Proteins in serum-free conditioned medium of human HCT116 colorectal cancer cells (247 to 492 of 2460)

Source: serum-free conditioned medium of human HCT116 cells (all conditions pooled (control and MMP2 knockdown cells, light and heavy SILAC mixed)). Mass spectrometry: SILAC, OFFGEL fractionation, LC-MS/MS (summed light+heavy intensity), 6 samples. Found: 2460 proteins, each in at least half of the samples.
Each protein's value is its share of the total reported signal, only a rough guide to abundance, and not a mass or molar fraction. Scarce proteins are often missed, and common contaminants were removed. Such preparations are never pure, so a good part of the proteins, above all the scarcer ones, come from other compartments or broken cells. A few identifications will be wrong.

247. Proteasome subunit alpha type-3 (PSMA3) [P25788]  0.085%, annotated in: cytoplasm and nucleus
248. Filamin-B (FLNB) [O75369]  0.084%, annotated in: cytoplasm and cell cortex
249. Fibulin-1 (FBLN1) [P23142]  0.083%, annotated in: secreted and extracellular space
250. Glycogen phosphorylase, liver form (PYGL) [P06737]  0.083%, annotated in: cytoplasm and cytosol
251. Cellular retinoic acid-binding protein 2 (CRABP2) [P29373]  0.082%, annotated in: cytoplasm and endoplasmic reticulum
252. Hsc70-interacting protein (ST13/ST13P5/ST13P4) [P50502]  0.082%, annotated in: cytoplasm
253. Cytosolic acyl coenzyme A thioester hydrolase (ACOT7) [O00154]  0.082%, annotated in: cytoplasm and cytosol
254. RNA-binding protein FUS (FUS) [P35637]  0.082%, annotated in: nucleus
255. Basigin (BSG) [P35613]  0.081%, annotated in: melanosome and cell membrane
256. Nucleoside diphosphate kinase A (NME1) [P15531]  0.08%, annotated in: cytoplasm and nucleus
257. Protein S100-A4 (S100A4) [P26447]  0.079%, annotated in: secreted and nucleus
258. Glycine--tRNA ligase (GARS1) [P41250]  0.078%, annotated in: cytoplasm and cell projection
259. CD9 antigen (CD9) [P21926]  0.078%, annotated in: cell membrane and membrane
260. Thrombospondin-1 (THBS1) [P07996]  0.078%, annotated in: secreted and cell surface
261. Bifunctional purine biosynthesis protein ATIC (ATIC) [P31939]  0.077%, annotated in: cytoplasm and cytosol
262. ATP-citrate synthase (ACLY) [P53396]  0.077%, annotated in: cytoplasm and cytosol
263. Poliovirus receptor (PVR) [P15151]  0.077%, annotated in: cell membrane and secreted
264. Heterogeneous nuclear ribonucleoprotein A3 (HNRNPA3) [P51991]  0.077%, annotated in: nucleus
265. Importin subunit beta-1 (KPNB1) [Q14974]  0.077%, annotated in: cytoplasm and nucleus
266. Tubulin beta chain (TUBB) [P07437]  0.077%, annotated in: cytoplasm and cytoskeleton
267. Elongation factor 1-beta (EEF1B2) [P24534]  0.076%
268. Eukaryotic translation initiation factor 2 subunit 3 (EIF2S3/EIF2S3B) [P41091]  0.076%, annotated in: cytoplasm and cytosol
269. Peroxiredoxin-4 (PRDX4) [Q13162]  0.075%, annotated in: cytoplasm and endoplasmic reticulum
270. Eukaryotic translation initiation factor 3 subunit B (EIF3B) [P55884]  0.075%, annotated in: cytoplasm and stress granule
271. Lactadherin (MFGE8) [Q08431]  0.075%, annotated in: membrane and secreted
272. Ubiquitin-conjugating enzyme E2 L3 (UBE2L3) [P68036]  0.074%, annotated in: nucleus and cytoplasm
273. Threonine--tRNA ligase 1, cytoplasmic (TARS1) [P26639]  0.074%, annotated in: cytoplasm
274. Poly(rC)-binding protein 1 (PCBP1) [Q15365]  0.074%, annotated in: nucleus and cytoplasm
275. Proteasome subunit beta type-5 (PSMB5) [P28074]  0.074%, annotated in: cytoplasm and nucleus
276. Cullin-associated NEDD8-dissociated protein 1 (CAND1) [Q86VP6]  0.074%, annotated in: cytoplasm and nucleus
277. Spliceosome RNA helicase DDX39B (DDX39B) [Q13838]  0.074%, annotated in: nucleus and cytoplasm
278. Aldo-keto reductase family 1 member A1 (AKR1A1) [P14550]  0.074%, annotated in: cytoplasm and cytosol
279. Activated RNA polymerase II transcriptional coactivator p15 (SUB1) [P53999]  0.074%, annotated in: nucleus
280. Inactive tyrosine-protein kinase 7 (PTK7) [Q13308]  0.073%, annotated in: membrane and cell junction
281. Elongation factor 1-delta (EEF1D) [P29692]  0.073%, annotated in: nucleus
282. Small ribosomal subunit protein uS2 (RPSA) [P08865]  0.073%, annotated in: cell membrane and cytoplasm
283. Ras GTPase-activating protein-binding protein 1 (G3BP1) [Q13283]  0.073%, annotated in: cytoplasm and cytosol
284. 45 kDa calcium-binding protein (SDF4) [Q9BRK5]  0.072%, annotated in: Golgi and cytoplasm
285. Proteasome subunit beta type-3 (PSMB3) [P49720]  0.072%, annotated in: cytoplasm and nucleus
286. RNA-binding motif protein, X chromosome (RBMX/RBMXL1) [P38159]  0.072%, annotated in: nucleus
287. Extracellular matrix organizing protein FRAS1 (FRAS1) [Q86XX4]  0.071%, annotated in: cell membrane
288. Ras GTPase-activating-like protein IQGAP1 (IQGAP1) [P46940]  0.07%, annotated in: cell membrane and nucleus
289. Platelet-activating factor acetylhydrolase IB subunit beta (PAFAH1B1) [P43034]  0.069%, annotated in: cytoplasm and cytoskeleton
290. Myosin light polypeptide 6 (MYL6) [P60660]  0.068%
291. Urokinase-type plasminogen activator (PLAU) [P00749]  0.068%, annotated in: secreted
292. Receptor-type tyrosine-protein phosphatase F (PTPRF) [P10586]  0.068%, annotated in: membrane
293. Asparagine synthetase [glutamine-hydrolyzing] (ASNS) [P08243]  0.067%
294. Trifunctional purine biosynthetic protein adenosine-3 (GART) [P22102]  0.067%
295. MOB-like protein phocein (MOB4) [Q9Y3A3]  0.066%, annotated in: cytoplasm and perinuclear region
296. CD81 antigen (CD81) [P60033]  0.066%, annotated in: cell membrane and basolateral cell membrane
297. Tissue-type plasminogen activator (PLAT) [P00750]  0.066%, annotated in: secreted and extracellular space
298. Glyoxalase domain-containing protein 4 (GLOD4) [Q9HC38]  0.066%, annotated in: mitochondrion
299. Peptidyl-prolyl cis-trans isomerase FKBP1A (FKBP1A/FKBP1C) [P62942]  0.065%, annotated in: cytoplasm and cytosol
300. Splicing factor, proline- and glutamine-rich (SFPQ) [P23246]  0.064%, annotated in: nucleus and cytoplasm
301. Coactosin-like protein (COTL1) [Q14019]  0.064%, annotated in: cytoplasm and cytoskeleton
302. F-actin-capping protein subunit beta (CAPZB) [P47756]  0.064%, annotated in: cytoplasm and cytoskeleton
303. Spectrin alpha chain, non-erythrocytic 1 (SPTAN1) [Q13813]  0.063%, annotated in: cytoplasm and cytoskeleton
304. Elongation factor 1-alpha 2 (EEF1A2) [Q05639]  0.063%, annotated in: endoplasmic reticulum
305. Neurosecretory protein VGF (VGF) [O15240]  0.061%, annotated in: secreted and cytoplasmic vesicle
306. Histone-binding protein RBBP7 (RBBP7) [Q16576]  0.061%, annotated in: nucleus
307. Gamma-glutamyl hydrolase (GGH) [Q92820]  0.061%, annotated in: secreted and extracellular space
308. Activator of 90 kDa heat shock protein ATPase homolog 1 (AHSA1) [O95433]  0.06%, annotated in: cytoplasm and cytosol
309. Tubulin beta-8 chain (TUBB8) [Q3ZCM7]  0.059%, annotated in: cytoplasm and cytoskeleton
310. Transcription intermediary factor 1-beta (TRIM28) [Q13263]  0.059%, annotated in: nucleus
311. RuvB-like 1 (RUVBL1) [Q9Y265]  0.059%, annotated in: nucleus and nucleoplasm
312. Spectrin beta chain, non-erythrocytic 1 (SPTBN1) [Q01082]  0.059%, annotated in: cytoplasm and cytoskeleton
313. Lamin-B1 (LMNB1) [P20700]  0.058%, annotated in: nucleus
314. ADP-sugar pyrophosphatase (NUDT5) [Q9UKK9]  0.057%, annotated in: nucleus
315. Peroxiredoxin-2 (PRDX2) [P32119]  0.057%, annotated in: cytoplasm
316. Thioredoxin-dependent peroxide reductase, mitochondrial (PRDX3) [P30048]  0.057%, annotated in: mitochondrion and cytoplasm
317. Exportin-2 (CSE1L) [P55060]  0.057%, annotated in: cytoplasm and nucleus
318. F1MNW4  0.057%
319. Small nuclear ribonucleoprotein Sm D1 (SNRPD1) [P62314]  0.056%, annotated in: cytoplasm and cytosol
320. Kit ligand (KITLG) [P21583]  0.056%, annotated in: cell membrane and cytoplasm
321. Proteasome subunit beta type-1 (PSMB1) [P20618]  0.056%, annotated in: cytoplasm and nucleus
322. Ubiquitin-conjugating enzyme E2 N (UBE2N) [P61088]  0.056%, annotated in: nucleus and cytoplasm
323. Hsp90 co-chaperone Cdc37 (CDC37) [Q16543]  0.055%, annotated in: cytoplasm
324. Serine/threonine-protein phosphatase PP1-alpha catalytic subunit (PPP1CA) [P62136]  0.055%, annotated in: cytoplasm and nucleus
325. Chitinase domain-containing protein 1 (CHID1) [Q9BWS9]  0.054%, annotated in: secreted and lysosome
326. Poly(rC)-binding protein 2 (PCBP2/PCBP3) [Q15366]  0.054%, annotated in: nucleus and cytoplasm
327. Cadherin-1 (CDH1) [P12830]  0.054%, annotated in: cell junction and adherens junction
328. Plasminogen activator inhibitor 1 (SERPINE1) [P05121]  0.053%, annotated in: secreted
329. Thioredoxin domain-containing protein 5 (TXNDC5) [Q8NBS9]  0.053%, annotated in: endoplasmic reticulum
330. Heat shock protein beta-1 (HSPB1) [P04792]  0.053%, annotated in: cytoplasm and nucleus
331. Kunitz-type protease inhibitor 1 (SPINT1) [O43278]  0.053%, annotated in: secreted and cytoplasm
332. Protein jagged-1 (JAG1) [P78504]  0.053%, annotated in: membrane and cell membrane
333. Peptidyl-prolyl cis-trans isomerase FKBP3 (FKBP3) [Q00688]  0.053%, annotated in: nucleus
334. DNA replication licensing factor MCM6 (MCM6) [Q14566]  0.052%, annotated in: nucleus and chromosome
335. FACT complex subunit SSRP1 (SSRP1) [Q08945]  0.052%, annotated in: nucleus and nucleolus
336. Nucleoprotein TPR (TPR) [P12270]  0.052%, annotated in: nucleus and nuclear pore complex
337. Caprin-1 (CAPRIN1) [Q14444]  0.052%, annotated in: cytoplasm and cytoplasmic ribonucleoprotein granule
338. Chromobox protein homolog 3 (CBX3) [Q13185]  0.051%, annotated in: nucleus
339. Prostaglandin E synthase 3 (PTGES3) [Q15185]  0.051%, annotated in: cytoplasm
340. Nucleosome assembly protein 1-like 1 (NAP1L1) [P55209]  0.051%, annotated in: nucleus and melanosome
341. Protein disulfide-isomerase A6 (PDIA6) [Q15084]  0.051%, annotated in: endoplasmic reticulum and cell membrane
342. Alcohol dehydrogenase class-3 (ADH5) [P11766]  0.051%, annotated in: cytoplasm
343. Fibroblast growth factor 19 (FGF19) [O95750]  0.05%, annotated in: secreted
344. Actin-related protein 3 (ACTR3) [P61158]  0.05%, annotated in: cytoplasm and cytoskeleton
345. Talin-1 (TLN1) [Q9Y490]  0.05%, annotated in: cell projection and ruffle membrane
346. Multifunctional procollagen lysine hydroxylase and glycosyltransferase LH3 (PLOD3) [O60568]  0.05%, annotated in: rough endoplasmic reticulum and endoplasmic reticulum
347. Acylamino-acid-releasing enzyme (APEH) [P13798]  0.05%, annotated in: cytoplasm
348. Serine/threonine-protein phosphatase 2A 65 kDa regulatory subunit A alpha isoform (PPP2R1A) [P30153]  0.05%, annotated in: cytoplasm and nucleus
349. Thioredoxin domain-containing protein 17 (TXNDC17) [Q9BRA2]  0.05%, annotated in: cytoplasm
350. Amino acid transporter heavy chain SLC3A2 (SLC3A2) [P08195]  0.05%, annotated in: apical cell membrane and cell membrane
351. Eukaryotic translation initiation factor 3 subunit H (EIF3H) [O15372]  0.049%, annotated in: cytoplasm
352. Peroxidasin homolog (PXDN) [Q92626]  0.048%, annotated in: secreted and extracellular space
353. 14-3-3 protein eta (YWHAH) [Q04917]  0.048%
354. Eukaryotic translation initiation factor 3 subunit A (EIF3A) [Q14152]  0.048%, annotated in: cytoplasm
355. Cadherin-2 (CDH2) [P19022]  0.048%, detected in 4 of 6, annotated in: cell membrane and sarcolemma
356. Proteasome activator complex subunit 3 (PSME3) [P61289]  0.047%, annotated in: nucleus and cytoplasm
357. Heterogeneous nuclear ribonucleoprotein F (HNRNPF) [P52597]  0.047%, annotated in: nucleus and nucleoplasm
358. GMP synthase [glutamine-hydrolyzing] (GMPS) [P49915]  0.047%, annotated in: cytoplasm and cytosol
359. CCN family member 3 (CCN3) [P48745]  0.047%, annotated in: secreted and cytoplasm
360. Septin-11 (SEPTIN11) [Q9NVA2]  0.047%, annotated in: cytoplasm and cytoskeleton
361. Protein CutA (CUTA) [O60888]  0.047%
362. Proteasome activator complex subunit 2 (PSME2) [Q9UL46]  0.047%
363. S-formylglutathione hydrolase (ESD) [P10768]  0.046%, annotated in: cytoplasm and cytoplasmic vesicle
364. Fibronectin (FN1) [P02751]  0.046%, annotated in: secreted and extracellular space
365. Glucosamine-6-phosphate deaminase 1 (GNPDA1) [P46926]  0.046%, annotated in: cytoplasm
366. Lysine--tRNA ligase (KARS1) [Q15046]  0.045%, annotated in: cytoplasm and cytosol
367. Myotrophin (MTPN) [P58546]  0.045%, annotated in: cytoplasm and nucleus
368. Growth/differentiation factor 15 (GDF15) [Q99988]  0.045%, annotated in: secreted
369. Fructose-bisphosphate aldolase C (ALDOC) [P09972]  0.045%
370. SUMO-conjugating enzyme UBC9 (UBE2I) [P63279]  0.045%, annotated in: nucleus and cytoplasm
371. Transmembrane protein 132A (TMEM132A) [Q24JP5]  0.045%, annotated in: Golgi and endoplasmic reticulum
372. Regulator of chromosome condensation (RCC1) [P18754]  0.045%, annotated in: nucleus and chromosome
373. Splicing factor U2AF 65 kDa subunit (U2AF2) [P26368]  0.045%, annotated in: nucleus
374. Pre-mRNA-processing factor 19 (PRPF19) [Q9UMS4]  0.045%, annotated in: nucleus and nucleoplasm
375. Destrin (DSTN) [P60981]  0.044%
376. CCN family member 1 (CCN1) [O00622]  0.043%, annotated in: secreted
377. Serpin B6 (SERPINB6) [P35237]  0.043%, annotated in: cytoplasm
378. Serine-threonine kinase receptor-associated protein (STRAP) [Q9Y3F4]  0.043%, annotated in: cytoplasm and nucleus
379. Perilipin-3 (PLIN3) [O60664]  0.042%, annotated in: lipid droplet and endosome membrane
380. Suppressor of tumorigenicity 14 protein (ST14) [Q9Y5Y6]  0.042%, annotated in: membrane
381. Sorbitol dehydrogenase (SORD) [Q00796]  0.042%, annotated in: mitochondrion and cell projection
382. Isochorismatase domain-containing protein 1 (ISOC1) [Q96CN7]  0.042%
383. Proteasome subunit beta type-2 (PSMB2) [P49721]  0.042%, annotated in: cytoplasm and nucleus
384. ATP-dependent RNA helicase A (DHX9) [Q08211]  0.042%, annotated in: nucleus and nucleoplasm
385. Stress-70 protein, mitochondrial (HSPA9) [P38646]  0.042%, annotated in: mitochondrion and nucleus
386. Nuclear transport factor 2 (NUTF2) [P61970]  0.042%, annotated in: cytoplasm and cytosol
387. Eukaryotic translation initiation factor 3 subunit I (EIF3I) [Q13347]  0.042%, annotated in: cytoplasm
388. F-actin-capping protein subunit alpha-2 (CAPZA2) [P47755]  0.042%
389. Eukaryotic translation initiation factor 3 subunit F (EIF3F) [O00303]  0.041%, annotated in: cytoplasm
390. Disintegrin and metalloproteinase domain-containing protein 9 (ADAM9) [Q13443]  0.041%, annotated in: cell membrane and secreted
391. Platelet-activating factor acetylhydrolase IB subunit alpha2 (PAFAH1B2) [P68402]  0.041%, annotated in: cytoplasm
392. Ribonuclease T2 (RNASET2) [O00584]  0.04%, annotated in: secreted and lysosome
393. Leucine-rich repeat-containing protein 59 (LRRC59) [Q96AG4]  0.04%, annotated in: microsome membrane and endoplasmic reticulum
394. Lupus La protein (SSB) [P05455]  0.04%, annotated in: nucleus
395. ELAV-like protein 1 (ELAVL1) [Q15717]  0.04%, annotated in: cytoplasm and nucleus
396. Rab GDP dissociation inhibitor alpha (GDI1) [P31150]  0.04%, annotated in: cytoplasm and Golgi
397. Growth arrest-specific protein 6 (GAS6) [Q14393]  0.04%, annotated in: secreted
398. Acyl-CoA-binding protein (DBI) [P07108]  0.04%, annotated in: endoplasmic reticulum and Golgi
399. Phosphopentomutase (PGM2) [Q96G03]  0.04%, annotated in: cytoplasm and cytosol
400. Septin-7 (SEPTIN7) [Q16181]  0.04%, annotated in: cytoplasm and chromosome
401. Cleavage and polyadenylation specificity factor subunit 5 (NUDT21) [O43809]  0.039%, annotated in: nucleus and cytoplasm
402. SERPINE1 mRNA-binding protein 1 (SERBP1) [Q8NC51]  0.039%, annotated in: cytoplasm and nucleus
403. Microtubule-associated protein RP/EB family member 1 (MAPRE1) [Q15691]  0.039%, annotated in: cytoplasm and cytoskeleton
404. AP-2 complex subunit beta (AP2B1) [P63010]  0.039%, annotated in: cell membrane and membrane
405. Cartilage intermediate layer protein 2 (CILP2) [Q8IUL8]  0.039%, annotated in: secreted and extracellular space
406. BRCA2 and CDKN1A-interacting protein (BCCIP) [Q9P287]  0.038%, annotated in: nucleus and cytoplasm
407. Poly(U)-binding-splicing factor PUF60 (PUF60) [Q9UHX1]  0.038%, annotated in: nucleus
408. Proteasome subunit beta type-4 (PSMB4) [P28070]  0.038%, annotated in: cytoplasm and nucleus
409. Splicing factor 3A subunit 1 (SF3A1) [Q15459]  0.038%, annotated in: nucleus
410. Hypoxanthine-guanine phosphoribosyltransferase (HPRT1) [P00492]  0.038%, annotated in: cytoplasm
411. Catenin alpha-1 (CTNNA1) [P35221]  0.038%, annotated in: cytoplasm and cytoskeleton
412. Ribonuclease inhibitor (RNH1) [P13489]  0.038%, annotated in: cytoplasm and nucleus
413. Kallikrein-10 (KLK10) [O43240]  0.037%, annotated in: secreted
414. 10 kDa heat shock protein, mitochondrial (HSPE1) [P61604]  0.037%, annotated in: mitochondrion
415. Leukocyte elastase inhibitor (SERPINB1) [P30740]  0.037%, annotated in: secreted and cytoplasm
416. ATP-dependent RNA helicase DHX15 (DHX15) [O43143]  0.037%, annotated in: nucleus and nucleolus
417. Eukaryotic translation initiation factor 3 subunit M (EIF3M) [Q7L2H7]  0.037%, annotated in: cytoplasm
418. Semaphorin-4B (SEMA4B) [Q9NPR2]  0.037%, annotated in: membrane
419. Eukaryotic translation initiation factor 2 subunit 1 (EIF2S1) [P05198]  0.037%, annotated in: cytoplasm and stress granule
420. Zinc transporter ZIP10 (SLC39A10) [Q9ULF5]  0.037%, annotated in: cell membrane and apical cell membrane
421. Dihydrolipoyl dehydrogenase, mitochondrial (DLD) [P09622]  0.037%, annotated in: mitochondrion and nucleus
422. Septin-2 (SEPTIN2) [Q15019]  0.037%, annotated in: cytoplasm and cytoskeleton
423. Collagen alpha-1(XVIII) chain (COL18A1) [P39060]  0.036%, annotated in: secreted and extracellular space
424. Endogenous retroviral envelope protein HEMO (ERVMER34-1) [Q9H9K5]  0.036%, annotated in: cell membrane and secreted
425. RuvB-like 2 (RUVBL2) [Q9Y230]  0.036%, annotated in: nucleus and nucleoplasm
426. Isocitrate dehydrogenase [NADP] cytoplasmic (IDH1) [O75874]  0.036%, annotated in: cytoplasm and cytosol
427. Tryptophan--tRNA ligase, cytoplasmic (WARS1) [P23381]  0.036%, annotated in: cytoplasm
428. Glucosidase 2 subunit beta (PRKCSH) [P14314]  0.036%, annotated in: endoplasmic reticulum
429. Ribosome biogenesis protein WDR12 (WDR12) [Q9GZL7]  0.035%, annotated in: nucleus and nucleolus
430. Protein-L-isoaspartate(D-aspartate) O-methyltransferase (PCMT1) [P22061]  0.035%, annotated in: cytoplasm and cytosol
431. Out at first protein homolog (OAF) [Q86UD1]  0.035%
432. FACT complex subunit SPT16 (SUPT16H) [Q9Y5B9]  0.035%, annotated in: nucleus and chromosome
433. Splicing factor 3B subunit 2 (SF3B2) [Q13435]  0.035%, annotated in: nucleus
434. Cysteine-rich motor neuron 1 protein (CRIM1) [Q9NZV1]  0.035%, annotated in: secreted and cell membrane
435. Polypeptide N-acetylgalactosaminyltransferase 2 (GALNT2) [Q10471]  0.034%, annotated in: Golgi and secreted
436. N-acetyllactosaminide beta-1,3-N-acetylglucosaminyltransferase 2 (B3GNT2) [Q9NY97]  0.034%, annotated in: Golgi
437. Large ribosomal subunit protein uL11 (RPL12) [P30050]  0.034%, annotated in: cytoplasm
438. Tubulin-specific chaperone A (TBCA) [O75347]  0.034%, annotated in: cytoplasm and cytoskeleton
439. Adenylate kinase 2, mitochondrial (AK2) [P54819]  0.034%, annotated in: mitochondrion
440. Splicing factor 3B subunit 3 (SF3B3) [Q15393]  0.034%, annotated in: nucleus
441. Dynein light chain 2, cytoplasmic (DYNLL2) [Q96FJ2]  0.034%, annotated in: cytoplasm and cytoskeleton
442. Hypoxia up-regulated protein 1 (HYOU1) [Q9Y4L1]  0.033%, annotated in: endoplasmic reticulum
443. Small nuclear ribonucleoprotein-associated proteins B and B' (SNRPB/SNRPN) [P14678]  0.033%, annotated in: cytoplasm and cytosol
444. U1 small nuclear ribonucleoprotein A (SNRPA) [P09012]  0.033%, detected in 5 of 6, annotated in: nucleus
445. Inositol-3-phosphate synthase 1 (ISYNA1) [Q9NPH2]  0.033%, annotated in: cytoplasm
446. Proteasome subunit beta type-7 (PSMB7) [Q99436]  0.032%, annotated in: cytoplasm and nucleus
447. Exportin-1 (XPO1) [O14980]  0.032%, annotated in: cytoplasm and nucleus
448. PDZ and LIM domain protein 5 (PDLIM5) [Q96HC4]  0.032%, annotated in: postsynaptic density and presynapse
449. Serine/arginine-rich splicing factor 3 (SRSF3) [P84103]  0.032%, annotated in: nucleus and cytoplasm
450. Complement component 1 Q subcomponent-binding protein, mitochondrial (C1QBP) [Q07021]  0.032%, annotated in: mitochondrion and nucleus
451. S-adenosylmethionine synthase isoform type-2 (MAT2A) [P31153]  0.032%
452. Ephrin-A1 (EFNA1) [P20827]  0.032%, annotated in: cell membrane and secreted
453. Secretogranin-2 (SCG2) [P13521]  0.032%, detected in 4 of 6, annotated in: secreted
454. S-phase kinase-associated protein 1 (SKP1) [P63208]  0.032%
455. Epithelial cell adhesion molecule (EPCAM) [P16422]  0.032%, annotated in: lateral cell membrane and cell junction
456. Nucleosome assembly protein 1-like 4 (NAP1L4) [Q99733]  0.032%, annotated in: nucleus and cytoplasm
457. Staphylococcal nuclease domain-containing protein 1 (SND1) [Q7KZF4]  0.031%, annotated in: cytoplasm and nucleus
458. Translin (TSN) [Q15631]  0.031%, annotated in: cytoplasm and nucleus
459. UV excision repair protein RAD23 homolog B (RAD23B) [P54727]  0.031%, annotated in: nucleus and cytoplasm
460. Septin-9 (SEPTIN9) [Q9UHD8]  0.031%, annotated in: cytoplasm and cytoskeleton
461. Coatomer subunit delta (ARCN1) [P48444]  0.031%, annotated in: cytoplasm and Golgi
462. Eukaryotic translation initiation factor 3 subunit C (EIF3C/EIF3CL) [Q99613]  0.031%, annotated in: cytoplasm
463. Discoidin, CUB and LCCL domain-containing protein 2 (DCBLD2) [Q96PD2]  0.031%, annotated in: membrane
464. Asparagine--tRNA ligase, cytoplasmic (NARS1) [O43776]  0.031%, annotated in: cytoplasm
465. High mobility group protein B3 (HMGB3) [O15347]  0.031%, annotated in: nucleus and chromosome
466. Histidine--tRNA ligase, cytoplasmic (HARS1) [P12081]  0.03%, annotated in: cytoplasm
467. Small nuclear ribonucleoprotein Sm D2 (SNRPD2) [P62316]  0.03%, annotated in: cytoplasm and cytosol
468. 26S proteasome non-ATPase regulatory subunit 1 (PSMD1) [Q99460]  0.03%
469. Gamma-enolase (ENO2) [P09104]  0.03%, annotated in: cytoplasm and cell membrane
470. Serpin B9 (SERPINB9) [P50453]  0.03%, annotated in: cytoplasm
471. Cleavage and polyadenylation specificity factor subunit 6 (CPSF6) [Q16630]  0.03%, annotated in: nucleus and nucleoplasm
472. 14 kDa phosphohistidine phosphatase (PHPT1) [Q9NRX4]  0.03%, annotated in: cytoplasm
473. Radixin (RDX) [P35241]  0.03%, annotated in: cell membrane and cytoplasm
474. Peroxiredoxin-5, mitochondrial (PRDX5) [P30044]  0.03%, annotated in: mitochondrion and cytoplasm
475. Palmitoyl-protein thioesterase ABHD10, mitochondrial (ABHD10) [Q9NUJ1]  0.03%, annotated in: mitochondrion
476. Peptidyl-prolyl cis-trans isomerase C (PPIC) [P45877]  0.03%, annotated in: cytoplasm
477. 26S proteasome non-ATPase regulatory subunit 2 (PSMD2) [Q13200]  0.029%
478. Eukaryotic translation initiation factor 6 (EIF6) [P56537]  0.029%, annotated in: cytoplasm and nucleus
479. Rootletin (CROCC/CROCCP3) [Q5TZA2]  0.029%, annotated in: cytoplasm and cytoskeleton
480. Receptor-type tyrosine-protein phosphatase kappa (PTPRK) [Q15262]  0.029%, annotated in: cell junction and adherens junction
481. UDP-glucose 6-dehydrogenase (UGDH) [O60701]  0.029%
482. TATA-binding protein-associated factor 2N (TAF15) [Q92804]  0.029%, annotated in: nucleus and cytoplasm
483. Growth factor receptor-bound protein 2 (GRB2) [P62993]  0.029%, annotated in: nucleus and cytoplasm
484. Phosphoglucomutase-1 (PGM1) [P36871]  0.028%, annotated in: cytoplasm
485. CD44 antigen (CD44) [P16070]  0.028%, annotated in: cell membrane and cell projection
486. Ubiquitin thioesterase OTUB1 (OTUB1) [Q96FW1]  0.028%, annotated in: cytoplasm
487. Matrin-3 (MATR3) [P43243]  0.028%, annotated in: nucleus
488. Retinol-binding protein 1 (RBP1) [P09455]  0.028%, annotated in: cytoplasm and lipid droplet
489. Attractin (ATRN) [O75882]  0.028%, annotated in: cell membrane and secreted
490. Serine/arginine-rich splicing factor 1 (SRSF1) [Q07955]  0.028%, annotated in: cytoplasm and nucleus
491. Prolyl endopeptidase (PREP) [P48147]  0.027%, annotated in: cytoplasm
492. Neogenin (NEO1) [Q92859]  0.027%, annotated in: cell membrane